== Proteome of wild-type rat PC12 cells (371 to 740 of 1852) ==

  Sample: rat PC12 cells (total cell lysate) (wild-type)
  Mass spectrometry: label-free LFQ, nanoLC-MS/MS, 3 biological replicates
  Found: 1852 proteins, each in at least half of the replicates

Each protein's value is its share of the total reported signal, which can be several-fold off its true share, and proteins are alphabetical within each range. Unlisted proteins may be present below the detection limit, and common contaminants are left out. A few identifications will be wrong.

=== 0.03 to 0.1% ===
Alpha-aminoadipic semialdehyde dehydrogenase (Aldh7a1); AP-1 complex subunit mu-1 (Ap1m1); Acylamino-acid-releasing enzyme (Apeh); Rho guanine nucleotide exchange factor 11 (Arhgef11); Ataxin-10 (Atxn10); F-actin-capping protein subunit beta (Capzb); Calpastatin (Cast); Hsp90 co-chaperone Cdc37 (Cdc37); UMP-CMP kinase (Cmpk1); Coatomer subunit gamma-1 (Copg1); Coronin-7 (Coro7); Cullin-5 (Cul5); m7GpppX diphosphatase (Dcps).
Dynactin subunit 2 (Dctn2); DCN1-like protein 5 (Dcun1d5); Eukaryotic translation initiation factor 3 subunit D (Eif3d); Eukaryotic translation initiation factor 3 subunit G (Eif3g); Eukaryotic translation initiation factor 3 subunit H (Eif3h); Eukaryotic translation initiation factor 4E (Eif4e); Eukaryotic translation initiation factor 5B (Eif5b); Flap endonuclease 1 (Fen1); Peptidyl-prolyl cis-trans isomerase FKBP4 (Fkbp4); Glia maturation factor beta (Gmfb); Glutathione reductase (Gsr); Glutathione S-transferase Mu 2 (Gstm2); Heterogeneous nuclear ribonucleoproteins A2/B1 (Hnrnpa2b1).
Heterogeneous nuclear ribonucleoprotein A3 (Hnrnpa3); Inosine triphosphate pyrophosphatase (Itpa); Microtubule-associated protein RP/EB family member 1 (Mapre1); Omega-amidase NIT2 (Nit2); Glycylpeptide N-tetradecanoyltransferase 1 (Nmt1); Nuclear pore complex protein Nup85 (Nup85); Programmed cell death protein 4 (Pdcd4); Programmed cell death 6-interacting protein (Pdcd6ip); Plectin (Plec); Protein phosphatase 1F (Ppm1f); Prolyl endopeptidase (Prep); Proteasome subunit beta type-2 (Psmb2); Proteasome subunit beta type-4 (Psmb4).
Proteasome subunit beta type-8 (Psmb8); Tyrosine-protein phosphatase non-receptor type 11 (Ptpn11); Ras-related protein Rab-6A (Rab6a); UV excision repair protein RAD23 homolog B (Rad23b); Histone-binding protein RBBP7 (Rbbp7); Large ribosomal subunit protein eL14 (Rpl14); Large ribosomal subunit protein eL15 (Rpl15); Large ribosomal subunit protein uL6 (Rpl9); Small ribosomal subunit protein uS17 (Rps11); Small ribosomal subunit protein uS19 (Rps15); Small ribosomal subunit protein uS12 (Rps23); Septin-11 (Septin11); Stathmin (Stmn1).
Protein SGT1 homolog (Sugt1); Synapsin-2 (Syn2); Heterogeneous nuclear ribonucleoprotein Q (Syncrip); Transcription intermediary factor 1-beta (Trim28); Translin-associated protein X (Tsnax); SUMO-conjugating enzyme UBC9 (Ube2i); Xaa-Pro aminopeptidase 1 (Xpnpep1).

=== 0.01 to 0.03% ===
Acetoacetyl-CoA synthetase (Aacs); Alanyl-tRNA editing protein Aarsd1 (Aarsd1); ATP-binding cassette sub-family F member 1 (Abcf1); Cytosolic acyl coenzyme A thioester hydrolase (Acot7); Alpha-centractin (Actr1a); Alpha-adducin (Add1); Gamma-adducin (Add3); Arf-GAP domain and FG repeat-containing protein 1 (Agfg1); S-adenosylhomocysteine hydrolase-like protein 1 (Ahcyl1); Aminoacyl tRNA synthase complex-interacting multifunctional protein 2 (Aimp2); AH receptor-interacting protein (Aip); Adenylate kinase isoenzyme 1 (Ak1); Aflatoxin B1 aldehyde reductase member 2 (Akr7a2); Annexin A8 (Anxa8); AP-2 complex subunit alpha-2 (Ap2a2).
AP-2 complex subunit sigma (Ap2s1); Serine/threonine-protein kinase A-Raf (Araf); ADP-ribosylation factor 4 (Arf4); ADP-ribosylation factor 5 (Arf5); ADP-ribosylation factor GTPase-activating protein 2 (Arfgap2); ADP-ribosylation factor GTPase-activating protein 3 (Arfgap3); Brefeldin A-inhibited guanine nucleotide-exchange protein 2 (Arfgef2); Arfaptin-1 (Arfip1); Rho guanine nucleotide exchange factor 1 (Arhgef1); Rho guanine nucleotide exchange factor 2 (Arhgef2); Rho guanine nucleotide exchange factor 28 (Arhgef28); ADP-ribosylation factor-like protein 1 (Arl1); Actin-related protein 2/3 complex subunit 1A (Arpc1a); Actin-related protein 2/3 complex subunit 5 (Arpc5); cAMP-regulated phosphoprotein 19 (Arpp19).
Beta-arrestin-1 (Arrb1); Isoaspartyl peptidase/L-asparaginase (Asrgl1); Ubiquitin-like-conjugating enzyme ATG3 (Atg3); Large proline-rich protein BAG6 (Bag6); Myc box-dependent-interacting protein 1 (Bin1); Biliverdin reductase A (Blvra); 3'(2'),5'-bisphosphate nucleotidase 1 (Bpnt1); eIF5-mimic protein 2 (Bzw1); Calcium-dependent secretion activator 1 (Cadps); Calmodulin-3 (Calm3/Calm2/Calm1/…); Calreticulin (Calr); Calpain small subunit 1 (Capns1); Caprin-1 (Caprin1); F-actin-capping protein subunit alpha-2 (Capza2); Coiled-coil domain-containing protein 22 (Ccdc22).
Coiled-coil domain-containing protein 93 (Ccdc93); Copper chaperone for superoxide dismutase (Ccs); Cell division control protein 42 homolog (Cdc42); Serine/threonine-protein kinase MRCK beta (Cdc42bpb); Cyclin-dependent kinase 18 (Cdk18); Cyclin-dependent kinase 5 (Cdk5); Protein CDV3 homolog (Cdv3); Cysteine and histidine-rich domain-containing protein 1 (Chordc1); Anamorsin (Ciapin1); Creatine kinase B-type (Ckb); CAP-Gly domain-containing linker protein 1 (Clip1); Clathrin light chain B (Cltb); COP9 signalosome complex subunit 2 (Cops2); COP9 signalosome complex subunit 3 (Cops3); COP9 signalosome complex subunit 4 (Cops4).
Coronin-1B (Coro1b); Coactosin-like protein (Cotl1); Copine-1 (Cpne1); Adapter molecule crk (Crk); Crk-like protein (Crkl); Crooked neck-like protein 1 (Crnkl1); Cold shock domain-containing protein E1 (Csde1); C-terminal-binding protein 1 (Ctbp1); CTP synthase 2 (Ctps2); Cullin-3 (Cul3); Protein CUSTOS (Custos); Cytoglobin (Cygb); Acyl-CoA-binding protein (Dbi); Drebrin-like protein (Dbnl); Dynactin subunit 1 (Dctn1).
Putative hydrolase DDAH2 (Ddah2); Protein DEK (Dek); DnaJ homolog subfamily A member 1 (Dnaja1); DnaJ homolog subfamily A member 2 (Dnaja2); Dynamin-2 (Dnm2); Cytoplasmic dynein 1 light intermediate chain 1 (Dync1li1); Dynein light chain roadblock-type 1 (Dynlrb1); EH domain-containing protein 1 (Ehd1); Eukaryotic translation initiation factor 1A (Eif1a); Translation initiation factor eIF2B subunit gamma (Eif2b3); Translation initiation factor eIF2B subunit delta (Eif2b4); Eukaryotic translation initiation factor 3 subunit J (Eif3j); Eukaryotic initiation factor 4A-III (Eif4a3); Eukaryotic translation initiation factor 5 (Eif5); Eukaryotic translation initiation factor 6 (Eif6).
Exocyst complex component 4 (Exoc4); Small ribosomal subunit protein eS30 (Fau); Fumarate hydratase, mitochondrial (Fh); Filamin-C (Flnc); Protein farnesyltransferase/geranylgeranyltransferase type-1 subunit alpha (Fnta); Glutamate--cysteine ligase catalytic subunit (Gclc); Glutamate--cysteine ligase regulatory subunit (Gclm); Gephyrin (Gphn); COP9 signalosome complex subunit 1 (Gps1); Growth factor receptor-bound protein 2 (Grb2); GRIP1-associated protein 1 (Gripap1); Glutathione synthetase (Gss); Glutathione S-transferase A6 (Gsta6); Glutathione S-transferase theta-2 (Gstt2); General transcription factor IIF subunit 1 (Gtf2f1).
General transcription factor IIF subunit 2 (Gtf2f2); Histone H3.1 (H3-3b); Hydroxyacylglutathione hydrolase, mitochondrial (Hagh); Hepatoma-derived growth factor-related protein 2 (Hdgfl2); Hepatoma-derived growth factor-related protein 3 (Hdgfl3); Hydroxymethylglutaryl-CoA synthase, cytoplasmic (Hmgcs1); High mobility group nucleosome-binding domain-containing protein 5 (Hmgn5); Heterogeneous nuclear ribonucleoprotein A1 (Hnrnpa1); Heterogeneous nuclear ribonucleoprotein D0 (Hnrnpd); Heterogeneous nuclear ribonucleoprotein H (Hnrnph1); Heterogeneous nuclear ribonucleoprotein U (Hnrnpu); Endoplasmin (Hsp90b1); Heat shock 70 kDa protein 13 (Hspa13); Heat shock 70 kDa protein 1B (Hspa1b/Hspa1a); Heat shock protein beta-8 (Hspb8).
Huntingtin (Htt); Isoamyl acetate-hydrolyzing esterase 1 homolog (Iah1); Scaffold protein ILK (Ilk); Inosine-5'-monophosphate dehydrogenase 1 (Impdh1); IST1 homolog (Ist1); Jupiter microtubule associated homolog 1 (Jpt1); KH domain-containing, RNA-binding, signal transduction-associated protein 1 (Khdrbs1); Kinesin light chain 1 (Klc1); Kynurenine--oxoglutarate transaminase 1 (Kyat1); Glutathione S-transferase LANCL1 (Lancl1); LIM and SH3 domain protein 1 (Lasp1); Prelamin-A/C (Lmna); Leucyl-cystinyl aminopeptidase (Lnpep); MAP kinase-activating death domain protein (Madd); Microtubule-associated protein 1A (Map1a).
Microtubule-associated protein 1 light chain 3 beta (Map1lc3b); Microtubule-associated protein 1S (Map1s); Dual specificity mitogen-activated protein kinase kinase 2 (Map2k2); Mitogen-activated protein kinase 1 (Mapk1); Mitogen-activated protein kinase 12 (Mapk12); Microtubule-associated protein RP/EB family member 2 (Mapre2); Microtubule-associated protein RP/EB family member 3 (Mapre3); Methionine adenosyltransferase 2 subunit beta (Mat2b); Malignant T-cell-amplified sequence 1 (Mcts1); Mannose-6-phosphate isomerase (Mpi); Major vault protein (Mvp); MYG1 exonuclease (Myg1); Myosin regulatory light chain 12B (Myl12b/Myl9); Myosin light polypeptide 6 (Myl6); Unconventional myosin-Va (Myo5a).
NEDD8-activating enzyme E1 regulatory subunit (Nae1); Nucleosome assembly protein 1-like 1 (Nap1l1); NAD(P)H-hydrate epimerase (Naxe); Nck-associated protein 1 (Nckap1); Protein NDRG2 (Ndrg2); Ubiquitin-like protein NEDD8 (Nedd8); Na(+)/H(+) exchange regulatory cofactor NHE-RF1 (Nherf1); NmrA-like family domain-containing protein 1 (Nmral1); Non-POU domain-containing octamer-binding protein (Nono); Nuclear protein localization protein 4 homolog (Nploc4); Nardilysin (Nrdc); 7-methylguanosine phosphate-specific 5'-nucleotidase (Nt5c3b); Nucleobindin-1 (Nucb1); Nuclear ubiquitous casein and cyclin-dependent kinase substrate 1 (Nucks1); ADP-sugar pyrophosphatase (Nudt5).
Protein O-GlcNAcase (Oga); UDP-N-acetylglucosamine--peptide N-acetylglucosaminyltransferase 110 kDa subunit (Ogt); tRNA N6-adenosine threonylcarbamoyltransferase (Osgep); Osteoclast-stimulating factor 1 (Ostf1); Protein disulfide-isomerase (P4hb); Fuctinin-3 (P80349); Protein kinase C and casein kinase substrate in neurons protein 1 (Pacsin1); Protein kinase C and casein kinase substrate in neurons 2 protein (Pacsin2); Bifunctional phosphoribosylaminoimidazole carboxylase/phosphoribosylaminoimidazole succinocarboxamide synthetase (Paics); Pterin-4-alpha-carbinolamine dehydratase (Pcbd1); PEST proteolytic signal-containing nuclear protein (Pcnp); Choline-phosphate cytidylyltransferase A (Pcyt1a); 28 kDa heat- and acid-stable phosphoprotein (Pdap1); Programmed cell death protein 10 (Pdcd10); Programmed cell death protein 6 (Pdcd6).
Protein disulfide-isomerase A3 (Pdia3); PDZ and LIM domain protein 1 (Pdlim1); Pyridoxal kinase (Pdxk); Chronophin (Pdxp); Xaa-Pro dipeptidase (Pepd); Prefoldin subunit 2 (Pfdn2); 6-phosphogluconolactonase (Pgls); Phosphatidylinositol 5-phosphate 4-kinase type-2 gamma (Pip4k2c); Pirin (Pir); Phosphatidylinositol transfer protein alpha isoform (Pitpna); Phosphatidylinositol transfer protein beta isoform (Pitpnb); Phospholipase A-2-activating protein (Plaa); 1-phosphatidylinositol 4,5-bisphosphate phosphodiesterase beta-3 (Plcb3); Plastin-3 (Pls3); Pyridoxine-5'-phosphate oxidase (Pnpo).
Protein phosphatase 1A (Ppm1a); Serine/threonine-protein phosphatase PP1-alpha catalytic subunit (Ppp1ca); Serine/threonine-protein phosphatase 2A 65 kDa regulatory subunit A beta isoform (Ppp2r1b); Protein phosphatase 3 catalytic subunit alpha (Ppp3ca); Serine/threonine-protein phosphatase 5 (Ppp5c); Prolyl endopeptidase-like (Prepl); cAMP-dependent protein kinase catalytic subunit beta (Prkacb); cAMP-dependent protein kinase type I-alpha regulatory subunit (Prkar1a); cAMP-dependent protein kinase type II-alpha regulatory subunit (Prkar2a); Protein kinase C alpha type (Prkca); Interferon-inducible double-stranded RNA-dependent protein kinase activator A (Prkra); Ribose-phosphate pyrophosphokinase 1 (Prps1); Phosphoribosyl pyrophosphate synthase-associated protein 1 (Prpsap1); Phosphoribosyl pyrophosphate synthase-associated protein 2 (Prpsap2); PC4 and SFRS1-interacting protein (Psip1).
Proteasome subunit beta type-5 (Psmb5); Proteasome subunit beta type-7 (Psmb7); Proteasome subunit beta type-9 (Psmb9); Paraspeckle component 1 (Pspc1); Phosphoserine phosphatase (Psph); Prostaglandin E synthase 3 (Ptges3); Prostaglandin reductase 2 (Ptgr2); Parathymosin (Ptms); Tyrosine-protein phosphatase non-receptor type 23 (Ptpn23); Transcriptional activator protein Pur-alpha (Pura); Transcriptional regulator protein Pur-beta (Purb); Pyrroline-5-carboxylate reductase 3 (Pycr3); Ras-related protein Rab-14 (Rab14); Ras-related protein Rab-1A (Rab1A); Ras-related protein Rab-3C (Rab3c).
Ras-related protein Rab-5A (Rab5a); Ras-related protein Rab-7a (Rab7a); Ras-related protein Rab-8A (Rab8a); Ras GTPase-activating protein 1 (Rasa1); Ribonucleoprotein PTB-binding 1 (Raver1); RNA-binding protein 3 (Rbm3); RNA-binding protein 8A (Rbm8a); Ribosomal oxygenase 2 (Riox2); Rho family-interacting cell polarization regulator 2 (Ripor2); mRNA cap guanine-N(7) methyltransferase (Rnmt); Large ribosomal subunit protein uL16 (Rpl10); Large ribosomal subunit protein uL5 (Rpl11); Large ribosomal subunit protein uL13 (Rpl13a); Large ribosomal subunit protein eL20 (Rpl18a); Large ribosomal subunit protein eL19 (Rpl19).
Large ribosomal subunit protein eL21 (Rpl21); Large ribosomal subunit protein uL14 (Rpl23); Large ribosomal subunit protein eL24 (Rpl24); Large ribosomal subunit protein uL24 (Rpl26); Large ribosomal subunit protein uL15 (Rpl27a); Large ribosomal subunit protein eL28 (Rpl28); Large ribosomal subunit protein eL30 (Rpl30); Large ribosomal subunit protein eL31 (Rpl31); Large ribosomal subunit protein eL34 (Rpl34); Large ribosomal subunit protein uL29 (Rpl35); Large ribosomal subunit protein eL33 (Rpl35a); Large ribosomal subunit protein eL36 (Rpl36); Large ribosomal subunit protein eL38 (Rpl38); Large ribosomal subunit protein uL2 (Rpl8); Large ribosomal subunit protein P2 (Rplp2).
Small ribosomal subunit protein eS10 (Rps10); Small ribosomal subunit protein eS12 (Rps12); Small ribosomal subunit protein eS17 (Rps17); Small ribosomal subunit protein eS21 (Rps21); Small ribosomal subunit protein eS24 (Rps24); Small ribosomal subunit protein eS27 (Rps27); SAP domain-containing ribonucleoprotein (Sarnp); Protein SEC13 homolog (Sec13); Septin-8 (Septin8); Septin-9 (Septin9); SERPINE1 mRNA-binding protein 1 (Serbp1); Swi5-dependent recombination DNA repair protein 1 homolog (Sfr1); Endophilin-B2 (Sh3glb2); Shootin-1 (Shtn1); Superkiller complex protein 8 (Skic8).
STE20-like serine/threonine-protein kinase (Slk); Clathrin coat assembly protein AP180 (Snap91); Sorting nexin-1 (Snx1); Sorting nexin-27 (Snx27); Sorting nexin-3 (Snx3); Sepiapterin reductase (Spr); Signal recognition particle subunit SRP54 (Srp54); Serine/arginine-rich splicing factor 2 (Srsf2); Lupus La protein homolog (Ssb); FACT complex subunit SSRP1 (Ssrp1); Signal transducer and activator of transcription 3 (Stat3); Stathmin-2 (Stmn2); Serine-threonine kinase receptor-associated protein (Strap); Syntaxin-binding protein 1 (Stxbp1); Synapsin-1 (Syn1).
Synaptophysin (Syp); Transgelin-3 (Tagln3); Transcription elongation factor A protein 1 (Tcea1); Teneurin-2 (Tenm2); Toll-interacting protein (Tollip); Mitochondrial import receptor subunit TOM34 (Tomm34); Tripartite motif-containing protein 2 (Trim2); Ubiquitin-like modifier-activating enzyme 5 (Uba5); Ubiquitin-conjugating enzyme E2 D2 (Ube2d2); Ubiquilin-1 (Ubqln1); E3 ubiquitin-protein ligase UBR4 (Ubr4); UBX domain-containing protein 1 (Ubxn1); Ubiquitin carboxyl-terminal hydrolase isozyme L3 (Uchl3); Ubiquitin recognition factor in ER-associated degradation protein 1 (Ufd1); Ubiquitin-fold modifier 1 (Ufm1).
General vesicular transport factor p115 (Uso1); Ubiquitin carboxyl-terminal hydrolase 7 (Usp7); Neurosecretory protein VGF (Vgf); Vacuolar protein sorting-associated protein 4A (Vps4a); Syndetin (Vps50); WASH complex subunit 2 (Washc2); WW domain-binding protein 2 (Wbp2); Synaptobrevin homolog YKT6 (Ykt6); Zinc-regulated GTPase metalloprotein activator 1 (Zng1); Outer kinetochore KNL1 complex subunit ZWINT (Zwint).

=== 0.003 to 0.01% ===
Synaptosomal-associated protein 25 (Snap25).